## SRV2 (Adenylyl cyclase-associated protein) in Saccharomyces cerevisiae

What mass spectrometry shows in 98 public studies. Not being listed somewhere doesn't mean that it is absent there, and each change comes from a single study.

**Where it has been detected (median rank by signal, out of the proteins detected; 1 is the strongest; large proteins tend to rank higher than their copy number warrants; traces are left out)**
- meiotic cells: #420 of 2600 (1 study)
- cultured cells: #470 of 2900 (90 studies, middle half 380 to 600)
- colonies: #440 of 2500 (1 study)

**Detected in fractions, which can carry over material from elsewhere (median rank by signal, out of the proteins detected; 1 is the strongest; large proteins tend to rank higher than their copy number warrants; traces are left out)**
- cultured cells, soluble fraction: #410 of 2700 (3 studies, 350 to 720)
- cultured cells, nucleus: #470 of 3300 (1 study)
- cultured cells, insoluble fraction: #490 of 3000 (2 studies, 330 to 650)
- cultured cells, cytosol: #460 of 2600 (1 study)
- cultured cells, ER membranes, Rtn1 immunoisolation: #610 of 2300 (1 study)
- cultured cells, carbonate-washed membranes: #730 of 2900 (1 study)
- cultured cells, 1,000 g pellet: #910 of 3900 (1 study)
- cultured cells, crude membranes: #880 of 3500 (1 study)

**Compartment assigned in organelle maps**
- actin-associated: yeast cells
- actin cytoskeleton: yeast cells

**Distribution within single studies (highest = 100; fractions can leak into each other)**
- fractions of cultured cells: cytosol 100, 1,000 g pellet 58, 3,000 g pellet 45, 12,000 g pellet 27, down to 78,000 g pellet 25

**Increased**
- 37 °C for 30 min then recovery at 25 °C vs 25 °C — soluble fraction of Saccharomyces cerevisiae cultures — 1.7× (n=3)
- Sam37 S194E,S199E,T201E phosphomimetic mutant vs wild type, both at 37 °C — mitochondria isolated from Saccharomyces cerevisiae YPH499 cells — 1.5× (n=4)

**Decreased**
- spe1 deletion vs wild type, both under 6 h nitrogen starvation — Saccharomyces cerevisiae BY4741 yeast cells — 2.2× (n=4)

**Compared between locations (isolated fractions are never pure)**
- pellet vs supernatant fraction, unstressed — high-speed sedimentation fractions of cross-linked lysate of Saccharomyces cerevisiae cells expressing Myc-tagged Tpk3 — 1.6× lower (n=3)

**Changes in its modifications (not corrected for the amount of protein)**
- S256 phosphorylation (P17555): 8 days of starvation vs exponential growth, both untreated — Saccharomyces cerevisiae cells grown in SD medium — quantified only in day 8 untreated (n=3)
- S342 phosphorylation (P17555): nitrogen starvation vs exponential growth, wild type — Saccharomyces cerevisiae wild-type cells grown in synthetic dextrose complete medium — 2.1× lower (n=6)
- S519 phosphorylation (P17555): nitrogen starvation vs exponential growth, wild type — Saccharomyces cerevisiae wild-type cells grown in synthetic dextrose complete medium — 3.3× lower (n=6)